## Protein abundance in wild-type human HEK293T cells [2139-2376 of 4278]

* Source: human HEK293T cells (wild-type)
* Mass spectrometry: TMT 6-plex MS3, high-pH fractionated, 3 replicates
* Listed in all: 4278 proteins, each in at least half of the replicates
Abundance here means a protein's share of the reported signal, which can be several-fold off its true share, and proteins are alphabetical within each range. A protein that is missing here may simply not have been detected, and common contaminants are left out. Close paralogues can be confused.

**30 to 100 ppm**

* ABI1
* AFG2A
* AFG2B
* AGFG1
* AKAP8
* AKR7A2
* AMPD2
* ANKHD1
* AP3S1
* ARL6IP5
* ARPC4
* ASS1
* ATAD1
* ATG3
* ATP6V1F
* ATRX
* BAHCC1
* BCAT1
* BROX
* C18orf21
* C2orf49
* C8orf33
* CARHSP1
* CBX2
* CCDC137
* CCDC43
* CCNT1
* CDC20
* CDC42EP1
* CENPH
* CERS2
* CFAP298
* CHD1L
* CKS2
* CLPTM1L
* COA3
* COX17
* COX6C
* COX7C
* CPSF1
* CTBP1
* CTH
* CTR9
* CTTNBP2NL
* CUX1
* CYB5A
* CYB5R1
* DAXX
* DCAF1
* DCTN4
* DDRGK1
* DDX55
* DHRS7B
* DHX8
* DMAP1
* DPP9
* ECT2
* EIF2B3
* EIF2B5
* ERLIN1
* EXOC5
* EXOC8
* FAF1
* FDFT1
* FHAD1
* FUCA2
* GABPA
* GALM
* GALNT2
* GBA1
* GM2A
* GNAI2
* GNB2
* GNPNAT1
* GOLGA2
* GTF3C2
* GTF3C4
* GYG1
* HDDC2
* HIBADH
* HSPBP1
* HYPK
* IFT27
* IKBIP
* INTS13
* IPO8
* KIAA1143
* LACTB2
* LRWD1
* MACROD1
* MAPK9
* MAPKAPK2
* MAT2B
* MEMO1
* MEN1
* MESD
* MKRN2
* MMACHC
* MMTAG2
* MOB1B
* MON2
* MRPL15
* MRPL43
* MRPL44
* MRPL53
* MRPL58
* MRPS15
* MRPS18B
* MRPS25
* MRTO4
* MYO1C
* NCLN
* NDRG1
* NDRG3
* NDUFA10
* NDUFA2
* NDUFAF4
* NDUFV1
* NDUFV3
* NELFA
* NENF
* NIPBL
* NKAP
* NOL10
* NOL9
* NOM1
* NPLOC4
* NPTN
* NUB1
* NUDCD1
* NUP35
* OCRL
* OSBPL11
* P3H1
* PAIP1
* PALM2AKAP2
* PAM16
* PCYOX1
* PDCD10
* PDXDC1
* PELO
* PFN2
* PGLS
* PI4KA
* PI4KB
* PIP5K1A
* PLD3
* PLPBP
* PM20D2
* POFUT1
* POGLUT3
* POLE
* POLR2G
* POLR2H
* POLRMT
* PPAN
* PPWD1
* PRKRA
* PSMB5
* PSME3IP1
* PTBP2
* RABEPK
* RABGGTA
* RACGAP1
* RAI14
* RBM12B
* RBM19
* RER1
* REXO2
* RLIG1
* RNPS1
* ROCK2
* RPF2
* RPL7L1
* RPP30
* RPS6KB1
* RTF2
* SCAF1
* SCYL1
* SCYL2
* SDHB
* SHTN1
* SLC25A24
* SMAD5
* SMIM12
* SMS
* SNAP23
* SNF8
* SNX17
* SNX4
* SPAG5
* SPC24
* SPDL1
* SPIN1
* SPTLC1
* SPTY2D1
* SRI
* SRSF10
* STT3B
* STX12
* SUMO1
* TACC3
* TASOR
* TBL1X
* THYN1
* TIGAR
* TMCO1
* TMED5
* TMED7
* TMEM38B
* TMSB4X
* TMX2
* TNPO2
* TOMM20
* TOX4
* TP53BP1
* TPM4
* TRAFD1
* TSG101
* TUBB4A
* TXNDC9
* UBE2G2
* UBL4A
* UBL5
* UBXN4
* UQCRH
* USP39
* VKORC1L1
* VPS26B
* WDR11
* YARS2
* YTHDC1
* ZCRB1
* ZFYVE16
* ZNF512B
* ZNF516
* ZNF592
* ZZEF1